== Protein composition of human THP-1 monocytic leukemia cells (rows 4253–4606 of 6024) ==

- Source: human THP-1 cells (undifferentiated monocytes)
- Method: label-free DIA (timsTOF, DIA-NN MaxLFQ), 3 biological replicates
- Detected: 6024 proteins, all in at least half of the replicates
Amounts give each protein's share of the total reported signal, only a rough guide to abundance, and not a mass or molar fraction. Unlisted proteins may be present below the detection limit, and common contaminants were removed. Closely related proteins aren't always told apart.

EMC6 (ER membrane protein complex subunit 6): 17 ppm; MEN1 (Menin): 17 ppm; PTEN (Phosphatidylinositol 3,4,5-trisphosphate 3-phosphatase and dual-specificity protein phosphatase PTEN): 17 ppm; TASL (TLR adapter interacting with SLC15A4 on the lysosome): 17 ppm; PAXBP1 (PAX3- and PAX7-binding protein 1): 17 ppm; ANLN (Anillin): 17 ppm; SFT2D2 (Vesicle transport protein SFT2B): 17 ppm; CCDC91 (Coiled-coil domain-containing protein 91): 17 ppm; TGFBRAP1 (Transforming growth factor-beta receptor-associated protein 1): 17 ppm; MCM3AP (Germinal-center associated nuclear protein): 17 ppm; DPH5 (Diphthine methyl ester synthase): 17 ppm; AGPAT3 (1-acyl-sn-glycerol-3-phosphate acyltransferase gamma): 17 ppm; RSBN1L (Lysine-specific demethylase RSBN1L): 17 ppm; LMBRD2 (G-protein coupled receptor-associated protein LMBRD2): 17 ppm; TARBP2 (RISC-loading complex subunit TARBP2): 17 ppm; PRPSAP1 (Phosphoribosyl pyrophosphate synthase-associated protein 1): 17 ppm; COPS7A (COP9 signalosome complex subunit 7a): 17 ppm; NDUFAF1 (Complex I intermediate-associated protein 30, mitochondrial): 17 ppm; MCEMP1 (Mast cell-expressed membrane protein 1): 17 ppm.
STX16 (Syntaxin-16): 17 ppm; ZDHHC13 (Palmitoyltransferase ZDHHC13): 17 ppm; RAB44 (Ras-related protein Rab-44): 17 ppm; VTI1A (Vesicle transport through interaction with t-SNAREs homolog 1A): 17 ppm; FCHO2 (F-BAR domain only protein 2): 17 ppm; RMND5A (E3 ubiquitin-protein transferase RMND5A): 17 ppm; CNN3 (Calponin-3): 17 ppm; IPO13 (Importin-13): 17 ppm; NKTR (NK-tumor recognition protein): 17 ppm; GTF2H3 (General transcription factor IIH subunit 3): 17 ppm; RNASEL (2-5A-dependent ribonuclease): 17 ppm; POLR3D (DNA-directed RNA polymerase III subunit RPC4): 17 ppm; NUSAP1 (Nucleolar and spindle-associated protein 1): 17 ppm; PRKD2 (Serine/threonine-protein kinase D2): 17 ppm; ACTR10 (Actin-related protein 10): 17 ppm; NCDN (Neurochondrin): 17 ppm; TTK (Dual specificity protein kinase TTK): 17 ppm; XPO6 (Exportin-6): 17 ppm; MAD2L1BP (MAD2L1-binding protein): 17 ppm.
CFL2 (Cofilin-2): 17 ppm; PRC1 (Protein regulator of cytokinesis 1): 17 ppm; CDYL (Chromodomain Y-like protein): 17 ppm; VAV3 (Guanine nucleotide exchange factor VAV3): 17 ppm; SRCAP (Helicase SRCAP): 17 ppm; NAB2 (NGFI-A-binding protein 2): 17 ppm; PDRG1 (p53 and DNA damage-regulated protein 1): 17 ppm; RALGAPB (Ral GTPase-activating protein subunit beta): 17 ppm; TANGO6 (Transport and Golgi organization protein 6 homolog): 17 ppm; RSBN1 (Lysine-specific demethylase 9): 17 ppm; MEA1 (Male-enhanced antigen 1): 17 ppm; BUB1B (Mitotic checkpoint serine/threonine-protein kinase BUB1 beta): 17 ppm; GTPBP10 (GTP-binding protein 10): 17 ppm; ANXA8 (Annexin A8): 17 ppm; YTHDC1 (YTH domain-containing protein 1): 17 ppm; CHD8 (Chromodomain-helicase-DNA-binding protein 8): 17 ppm; RAB11FIP1 (Rab11 family-interacting protein 1): 17 ppm; STRN4 (Striatin-4): 17 ppm; CHTF18 (Chromosome transmission fidelity protein 18 homolog): 17 ppm.
GALC (Galactocerebrosidase): 17 ppm; LAPTM5 (Lysosomal-associated transmembrane protein 5): 17 ppm; CCNT1 (Cyclin-T1): 17 ppm; BICD2 (Protein bicaudal D homolog 2): 16 ppm; AGMAT (Guanidino acid hydrolase, mitochondrial): 16 ppm; FUT4 (Alpha-(1,3)-fucosyltransferase 4): 16 ppm; TNFAIP2 (Tumor necrosis factor alpha-induced protein 2): 16 ppm; TDP1 (Tyrosyl-DNA phosphodiesterase 1): 16 ppm; ORC3 (Origin recognition complex subunit 3): 16 ppm; STK3 (Serine/threonine-protein kinase 3): 16 ppm; GRB10 (Growth factor receptor-bound protein 10): 16 ppm; MVB12B (Multivesicular body subunit 12B): 16 ppm; ATP1A2 (Sodium/potassium-transporting ATPase subunit alpha-2): 16 ppm; SPAG5 (Sperm-associated antigen 5): 16 ppm; EEF1AKMT2 (EEF1A lysine methyltransferase 2): 16 ppm; AIDA (Axin interactor, dorsalization-associated protein): 16 ppm; TBC1D22A (TBC1 domain family member 22A): 16 ppm; DCTN5 (Dynactin subunit 5): 16 ppm; GON4L (GON-4-like protein): 16 ppm.
FAM32A (Protein FAM32A): 16 ppm; NMNAT3 (Nicotinamide/nicotinic acid mononucleotide adenylyltransferase 3): 16 ppm; CDC37L1 (Hsp90 co-chaperone Cdc37-like 1): 16 ppm; DSN1 (Kinetochore-associated protein DSN1 homolog): 16 ppm; FBN2 (Fibrillin-2): 16 ppm; GINS1 (DNA replication complex GINS protein PSF1): 16 ppm; RBCK1 (RanBP-type and C3HC4-type zinc finger-containing protein 1): 16 ppm; SDF4 (45 kDa calcium-binding protein): 16 ppm; ATG13 (Autophagy-related protein 13): 16 ppm; YTHDF1 (YTH domain-containing family protein 1): 16 ppm; PHACTR3 (Phosphatase and actin regulator 3): 16 ppm; COX17 (Cytochrome c oxidase copper chaperone): 16 ppm; ATRX (Transcriptional regulator ATRX): 16 ppm; TRERF1 (Transcriptional-regulating factor 1): 16 ppm; PRMT7 (Protein arginine N-methyltransferase 7): 16 ppm; TRIAP1 (TP53-regulated inhibitor of apoptosis 1): 16 ppm; BAG3 (BAG family molecular chaperone regulator 3): 16 ppm; CLK2 (Dual specificity protein kinase CLK2): 16 ppm; SCNM1 (Sodium channel modifier 1): 16 ppm.
NLRP2 (NACHT, LRR and PYD domains-containing protein 2): 16 ppm; LRRC8D (Volume-regulated anion channel subunit LRRC8D): 16 ppm; SLC38A10 (Solute carrier family 38 member 10): 16 ppm; CTDSP1 (Carboxy-terminal domain RNA polymerase II polypeptide A small phosphatase 1): 16 ppm; UBR1 (E3 ubiquitin-protein ligase UBR1): 16 ppm; USP36 (Ubiquitin carboxyl-terminal hydrolase 36): 16 ppm; ATM (Serine-protein kinase ATM): 16 ppm; WDR7 (WD repeat-containing protein 7): 16 ppm; SLC67A1 (Solute carrier family 67 member A1): 16 ppm; NUF2 (Kinetochore protein Nuf2): 16 ppm; SNRNP27 (U4/U6.U5 small nuclear ribonucleoprotein 27 kDa protein): 16 ppm; TRIP11 (Thyroid receptor-interacting protein 11): 16 ppm; PPP1R3D (Protein phosphatase 1 regulatory subunit 3D): 16 ppm; SMYD3 (Histone-lysine N-methyltransferase SMYD3): 16 ppm; CDK13 (Cyclin-dependent kinase 13): 16 ppm; FAR2 (Fatty acyl-CoA reductase 2): 16 ppm; MED14 (Mediator of RNA polymerase II transcription subunit 14): 16 ppm; MYL6B (Myosin light chain 6B): 16 ppm; NPEPL1 (Probable aminopeptidase NPEPL1): 16 ppm.
NSD1 (Histone-lysine N-methyltransferase, H3 lysine-36 specific): 16 ppm; GNPTG (N-acetylglucosamine-1-phosphotransferase subunit gamma): 16 ppm; COG3 (Conserved oligomeric Golgi complex subunit 3): 16 ppm; RAB34 (Ras-related protein Rab-34): 16 ppm; BORCS7 (BLOC-1-related complex subunit 7): 16 ppm; DAP (Death-associated protein 1): 16 ppm; CHEK2 (Serine/threonine-protein kinase Chk2): 16 ppm; VPS37A (Vacuolar protein sorting-associated protein 37A): 16 ppm; KNSTRN (Small kinetochore-associated protein): 16 ppm; ICAM3 (Intercellular adhesion molecule 3): 16 ppm; XRN1 (5'-3' exoribonuclease 1): 16 ppm; MTHFS (5-formyltetrahydrofolate cyclo-ligase): 16 ppm; SNX11 (Sorting nexin-11): 16 ppm; TRAFD1 (TRAF-type zinc finger domain-containing protein 1): 16 ppm; ANKRD17 (Ankyrin repeat domain-containing protein 17): 16 ppm; ASPH (Aspartyl/asparaginyl beta-hydroxylase): 16 ppm; GSE1 (Genetic suppressor element 1): 16 ppm; PPCDC (Phosphopantothenoylcysteine decarboxylase): 16 ppm; OCRL (Inositol polyphosphate 5-phosphatase OCRL): 16 ppm.
MAN2A1 (Alpha-mannosidase 2): 16 ppm; TOP3B (DNA topoisomerase 3-beta-1): 16 ppm; BLTP3A (Bridge-like lipid transfer protein family member 3A): 16 ppm; SRA1 (Steroid receptor RNA activator 1): 16 ppm; SRFBP1 (Serum response factor-binding protein 1): 16 ppm; CD276 (CD276 antigen): 16 ppm; UXT (Protein UXT): 16 ppm; MIS18BP1 (Mis18-binding protein 1): 16 ppm; MRPS17 (Small ribosomal subunit protein uS17m): 16 ppm; PIGN (GPI ethanolamine phosphate transferase 1): 16 ppm; ERBIN (Erbin): 16 ppm; BCL2 (Apoptosis regulator Bcl-2): 16 ppm; CIZ1 (Cip1-interacting zinc finger protein): 16 ppm; BORCS5 (BLOC-1-related complex subunit 5): 16 ppm; LYRM4 (LYR motif-containing protein 4): 16 ppm; RAB13 (Ras-related protein Rab-13): 16 ppm; NACC1 (Nucleus accumbens-associated protein 1): 16 ppm; CRADD (Death domain-containing protein CRADD): 16 ppm; GTPBP8 (GTP-binding protein 8): 16 ppm.
SYNRG (Synergin gamma): 16 ppm; MEAK7 (MTOR-associated protein MEAK7): 16 ppm; CDKAL1 (Threonylcarbamoyladenosine tRNA methylthiotransferase): 16 ppm; PAK4 (Serine/threonine-protein kinase PAK 4): 16 ppm; AKAP9 (A-kinase anchor protein 9): 16 ppm; SEZ6L2 (Seizure 6-like protein 2): 16 ppm; C4A (Complement C4-A): 16 ppm; DOCK5 (Dedicator of cytokinesis protein 5): 16 ppm; WASHC2A (WASH complex subunit 2A): 16 ppm; BAIAP2 (BAR/IMD domain-containing adapter protein 2): 16 ppm; GPATCH1 (G patch domain-containing protein 1): 16 ppm; TMBIM6 (Bax inhibitor 1): 15 ppm; PLEKHF2 (Pleckstrin homology domain-containing family F member 2): 15 ppm; LMF2 (Lipase maturation factor 2): 15 ppm; SYTL1 (Synaptotagmin-like protein 1): 15 ppm; RP9 (Retinitis pigmentosa 9 protein): 15 ppm; AGAP2 (Arf-GAP with GTPase, ANK repeat and PH domain-containing protein 2): 15 ppm; TRIB3 (Tribbles homolog 3): 15 ppm; RAB22A (Ras-related protein Rab-22A): 15 ppm.
NKAP (NF-kappa-B-activating protein): 15 ppm; ZNF618 (Zinc finger protein 618): 15 ppm; P2RX4 (P2X purinoceptor 4): 15 ppm; PKN2 (Serine/threonine-protein kinase N2): 15 ppm; CHD3 (Chromodomain-helicase-DNA-binding protein 3): 15 ppm; HMGN5 (High mobility group nucleosome-binding domain-containing protein 5): 15 ppm; PNPLA2 (Patatin-like phospholipase domain-containing protein 2): 15 ppm; TIMM22 (Mitochondrial import inner membrane translocase subunit Tim22): 15 ppm; NCR3LG1 (Natural cytotoxicity triggering receptor 3 ligand 1): 15 ppm; HIKESHI (Protein Hikeshi): 15 ppm; HAUS4 (HAUS augmin-like complex subunit 4): 15 ppm; BET1L (BET1-like protein): 15 ppm; ZWINT (Outer kinetochore KNL1 complex subunit ZWINT): 15 ppm; MTPAP (Poly(A) RNA polymerase, mitochondrial): 15 ppm; BTN2A1 (Butyrophilin subfamily 2 member A1): 15 ppm; C8orf82 (UPF0598 protein C8orf82): 15 ppm; DOHH (Deoxyhypusine hydroxylase): 15 ppm; SEC24B (Protein transport protein Sec24B): 15 ppm; MED25 (Mediator of RNA polymerase II transcription subunit 25): 15 ppm.
NME3 (Nucleoside diphosphate kinase 3): 15 ppm; LGALS8 (Galectin-8): 15 ppm; TANK (TRAF family member-associated NF-kappa-B activator): 15 ppm; SIL1 (Nucleotide exchange factor SIL1): 15 ppm; UBQLN2 (Ubiquilin-2): 15 ppm; IREB2 (Iron-responsive element-binding protein 2): 15 ppm; POLA1 (DNA polymerase alpha catalytic subunit): 15 ppm; SNX17 (Sorting nexin-17): 15 ppm; CASP7 (Caspase-7): 15 ppm; ARHGAP35 (Rho GTPase-activating protein 35): 15 ppm; PCLAF (PCNA-associated factor): 15 ppm; DCAF11 (DDB1- and CUL4-associated factor 11): 15 ppm; TLK1 (Serine/threonine-protein kinase tousled-like 1): 15 ppm; RAF1 (RAF proto-oncogene serine/threonine-protein kinase): 15 ppm; AKR1C1 (Aldo-keto reductase family 1 member C1): 15 ppm; ZZEF1 (Zinc finger ZZ-type and EF-hand domain-containing protein 1): 15 ppm; CRAT (Carnitine O-acetyltransferase): 15 ppm; TIMMDC1 (Complex I assembly factor TIMMDC1, mitochondrial): 15 ppm; ABCC4 (ATP-binding cassette sub-family C member 4): 15 ppm.
LIAT1 (Protein LIAT1): 15 ppm; NRROS (Transforming growth factor beta activator LRRC33): 15 ppm; WDR41 (WD repeat-containing protein 41): 15 ppm; CD109 (CD109 antigen): 15 ppm; CLEC16A (Protein CLEC16A): 15 ppm; EML3 (Echinoderm microtubule-associated protein-like 3): 15 ppm; KDM5C (Lysine-specific demethylase 5C): 15 ppm; ERCC6L (DNA excision repair protein ERCC-6-like): 15 ppm; ITGAV (Integrin alpha-V): 15 ppm; MTG1 (Mitochondrial ribosome-associated GTPase 1): 15 ppm; NUB1 (NEDD8 ultimate buster 1): 15 ppm; TONSL (Tonsoku-like protein): 15 ppm; SMG7 (Nonsense-mediated mRNA decay factor SMG7): 15 ppm; CD40 (Tumor necrosis factor receptor superfamily member 5): 15 ppm; RAB11FIP3 (Rab11 family-interacting protein 3): 15 ppm; DMAC2L (ATP synthase subunit s, mitochondrial): 15 ppm; YIPF5 (Protein YIPF5): 15 ppm; GPATCH11 (G patch domain-containing protein 11): 15 ppm; SPR (Sepiapterin reductase): 15 ppm.
SMARCAD1 (SWI/SNF-related matrix-associated actin-dependent regulator of chromatin subfamily A containing DEAD/H box 1): 15 ppm; NFATC1 (Nuclear factor of activated T-cells, cytoplasmic 1): 15 ppm; SENP1 (Sentrin-specific protease 1): 15 ppm; MED7 (Mediator of RNA polymerase II transcription subunit 7): 15 ppm; ANKS1A (Ankyrin repeat and SAM domain-containing protein 1A): 15 ppm; UNG (Uracil-DNA glycosylase): 15 ppm; ZNF516 (Zinc finger protein 516): 15 ppm; ACSF2 (Medium-chain acyl-CoA ligase ACSF2, mitochondrial): 15 ppm; CCDC90B (Coiled-coil domain-containing protein 90B, mitochondrial): 15 ppm; ALG13 (UDP-N-acetylglucosamine transferase subunit ALG13): 15 ppm; DPP8 (Dipeptidyl peptidase 8): 15 ppm; HUS1 (Checkpoint protein HUS1): 15 ppm; USP16 (Ubiquitin carboxyl-terminal hydrolase 16): 15 ppm; ATG16L1 (Autophagy-related protein 16-1): 15 ppm; COL23A1 (Collagen alpha-1(XXIII) chain): 15 ppm; DHRS7B (Dehydrogenase/reductase SDR family member 7B): 15 ppm; TAF2 (Transcription initiation factor TFIID subunit 2): 15 ppm; MAN2C1 (Alpha-mannosidase 2C1): 15 ppm; ARID4B (AT-rich interactive domain-containing protein 4B): 15 ppm.
FADD (FAS-associated death domain protein): 15 ppm; MED4 (Mediator of RNA polymerase II transcription subunit 4): 15 ppm; PLEKHF1 (Pleckstrin homology domain-containing family F member 1): 15 ppm; KIAA1143 (Uncharacterized protein KIAA1143): 15 ppm; PMF1 (Polyamine-modulated factor 1): 15 ppm; FHL3 (Four and a half LIM domains protein 3): 15 ppm; FAM98A (Protein FAM98A): 15 ppm; POLE (DNA polymerase epsilon catalytic subunit A): 15 ppm; ISCA2 (Iron-sulfur cluster assembly 2 homolog, mitochondrial): 15 ppm; KDM2A (Lysine-specific demethylase 2A): 15 ppm; LDHD (Probable D-lactate dehydrogenase, mitochondrial): 15 ppm; FCHO1 (F-BAR domain only protein 1): 15 ppm; ACSS1 (Acetyl-coenzyme A synthetase 2-like, mitochondrial): 15 ppm; LRIF1 (Ligand-dependent nuclear receptor-interacting factor 1): 15 ppm; ARL8A (ADP-ribosylation factor-like protein 8A): 15 ppm; CLIP1 (CAP-Gly domain-containing linker protein 1): 15 ppm; MRTFA (Myocardin-related transcription factor A): 15 ppm; TNKS1BP1 (182 kDa tankyrase-1-binding protein): 15 ppm; MGAT1 (Alpha-1,3-mannosyl-glycoprotein 2-beta-N-acetylglucosaminyltransferase): 15 ppm.
RIOK2 (Serine/threonine-protein kinase RIO2): 15 ppm; TMF1 (TATA element modulatory factor): 15 ppm; ZBTB8OS (Protein archease): 15 ppm; ZFP36L2 (mRNA decay activator protein ZFP36L2): 15 ppm; ZFY/ZFX (Zinc finger Y-chromosomal protein): 15 ppm; AP5Z1 (AP-5 complex subunit zeta-1): 15 ppm; ZNF281 (Zinc finger protein 281): 15 ppm; YIPF6 (Protein YIPF6): 15 ppm; MANBA (Beta-mannosidase): 15 ppm; CLPTM1 (Putative lipid scramblase CLPTM1): 15 ppm; SEPHS2 (Selenide, water dikinase 2): 15 ppm; RIGI (Antiviral innate immune response receptor RIG-I): 15 ppm; CLN5 (Bis(monoacylglycero)phosphate synthase CLN5): 15 ppm; SYNJ2BP (Synaptojanin-2-binding protein): 15 ppm; TUBE1 (Tubulin epsilon chain): 15 ppm; DTWD2 (tRNA-uridine aminocarboxypropyltransferase 2): 15 ppm; MZT1 (Mitotic-spindle organizing protein 1): 15 ppm; TRIM27 (Zinc finger protein RFP): 15 ppm; MBOAT7 (Membrane-bound acylglycerophosphatidylinositol O-acyltransferase MBOAT7): 14 ppm.
MTHFR (Methylenetetrahydrofolate reductase (NADPH)): 14 ppm; PTGFRN (Prostaglandin F2 receptor negative regulator): 14 ppm; RPAP1 (RNA polymerase II-associated protein 1): 14 ppm; VAMP3 (Vesicle-associated membrane protein 3): 14 ppm; LRWD1 (Leucine-rich repeat and WD repeat-containing protein 1): 14 ppm; ZBTB33 (Transcriptional regulator Kaiso): 14 ppm; NFKBIB (NF-kappa-B inhibitor beta): 14 ppm; UBXN6 (UBX domain-containing protein 6): 14 ppm; TMBIM1 (Protein lifeguard 3): 14 ppm; GLT8D1 (Glycosyltransferase 8 domain-containing protein 1): 14 ppm; CUX1 (Protein CASP): 14 ppm; LAMC1 (Laminin subunit gamma-1): 14 ppm; USP25 (Ubiquitin carboxyl-terminal hydrolase 25): 14 ppm; ELP6 (Elongator complex protein 6): 14 ppm; ARMH3 (Armadillo-like helical domain-containing protein 3): 14 ppm; KDM2B (Lysine-specific demethylase 2B): 14 ppm; BUB1 (Mitotic checkpoint serine/threonine-protein kinase BUB1): 14 ppm; SNX18 (Sorting nexin-18): 14 ppm; GRK5 (G protein-coupled receptor kinase 5): 14 ppm.
ARB2A (Cotranscriptional regulator ARB2A): 14 ppm; NOP9 (Nucleolar protein 9): 14 ppm; ACYP2 (Acylphosphatase-2): 14 ppm; PCIF1 (mRNA (2'-O-methyladenosine-N(6)-)-methyltransferase): 14 ppm; KIF15 (Kinesin-like protein KIF15): 14 ppm; NOL4L (Nucleolar protein 4-like): 14 ppm; GFM2 (Ribosome-releasing factor 2, mitochondrial): 14 ppm; SELENOK (Selenoprotein K): 14 ppm; TADA1 (Transcriptional adapter 1): 14 ppm; POGLUT2 (Protein O-glucosyltransferase 2): 14 ppm; COMMD5 (COMM domain-containing protein 5): 14 ppm; KAT7 (Histone acetyltransferase KAT7): 14 ppm; RRAS (Ras-related protein R-Ras): 14 ppm; HAUS8 (HAUS augmin-like complex subunit 8): 14 ppm; POP4 (Ribonuclease P protein subunit p29): 14 ppm; ARMCX3 (Armadillo repeat-containing X-linked protein 3): 14 ppm; GPATCH8 (G patch domain-containing protein 8): 14 ppm; SIRT1 (NAD-dependent protein deacetylase sirtuin-1): 14 ppm; NOL9 (Polynucleotide 5'-hydroxyl-kinase NOL9): 14 ppm.
TDG (G/T mismatch-specific thymine DNA glycosylase): 14 ppm; PIP4P1 (Type 1 phosphatidylinositol 4,5-bisphosphate 4-phosphatase): 14 ppm; TMEM63A (Mechanosensitive cation channel TMEM63A): 14 ppm; VRK2 (Serine/threonine-protein kinase VRK2): 14 ppm; GEMIN8 (Gem-associated protein 8): 14 ppm; SELENOS (Selenoprotein S): 14 ppm; MTMR9 (Myotubularin-related protein 9): 14 ppm; ABHD17B (Alpha/beta hydrolase domain-containing protein 17B): 14 ppm; GALE (UDP-glucose 4-epimerase): 14 ppm; ATAD2B (ATPase family AAA domain-containing protein 2B): 14 ppm; FUCA1 (Tissue alpha-L-fucosidase): 14 ppm; SPPL2A (Signal peptide peptidase-like 2A): 14 ppm; MAP4K4 (Mitogen-activated protein kinase kinase kinase kinase 4): 14 ppm; BRD8 (Bromodomain-containing protein 8): 14 ppm; MTF2 (Metal-response element-binding transcription factor 2): 14 ppm; BLOC1S5 (Biogenesis of lysosome-related organelles complex 1 subunit 5): 14 ppm; ACBD6 (Acyl-CoA-binding domain-containing protein 6): 14 ppm; RAD1 (Cell cycle checkpoint protein RAD1): 14 ppm; KLF13 (Krueppel-like factor 13): 14 ppm.
ZNF280D (Zinc finger protein 280D): 14 ppm; DOK1 (Docking protein 1): 14 ppm; SIRPB1 (Signal-regulatory protein beta-1): 14 ppm; TYK2 (Non-receptor tyrosine-protein kinase TYK2): 14 ppm; CHST14 (Carbohydrate sulfotransferase 14): 14 ppm; B3GAT3 (Galactosylgalactosylxylosylprotein 3-beta-glucuronosyltransferase 3): 14 ppm; EIF1AD (Probable RNA-binding protein EIF1AD): 14 ppm; DMXL2 (DmX-like protein 2): 14 ppm; PEF1 (Peflin): 14 ppm; MPZL1 (Myelin protein zero-like protein 1): 14 ppm; FNBP4 (Formin-binding protein 4): 14 ppm; AKT1S1 (Proline-rich AKT1 substrate 1): 14 ppm.